== FAP277 Flagellar associated protein, protease inhibitor-like protein in Chlamydomonas reinhardtii [A8J3U1] ==

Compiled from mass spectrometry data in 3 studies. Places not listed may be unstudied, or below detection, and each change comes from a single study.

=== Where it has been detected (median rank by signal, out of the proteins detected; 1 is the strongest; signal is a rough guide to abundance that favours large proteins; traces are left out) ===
cultured cells [no. 1800 of 3000 (1 study)]

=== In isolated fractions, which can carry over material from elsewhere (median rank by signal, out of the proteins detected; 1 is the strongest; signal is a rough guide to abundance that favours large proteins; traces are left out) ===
cultured cells, culture medium [no. 110 of 690 (1 study)]
flagella, membrane and matrix [no. 170 of 560 (1 study)]